Title: Oryza sativa Glycosyltransferase (Os01g0697100) [A0A8J8Y9G4]

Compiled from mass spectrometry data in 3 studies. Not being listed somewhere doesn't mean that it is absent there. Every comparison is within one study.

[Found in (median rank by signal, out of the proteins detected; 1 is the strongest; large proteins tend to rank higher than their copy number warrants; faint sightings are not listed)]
- leaf: no. 3100 of 7500 (3 studies, 2100 to 4200)
- seed: no. 3600 of 6000 (1 study)

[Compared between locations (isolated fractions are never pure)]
- Oryza sativa; seed vs leaf: 1.6x lower (n=3)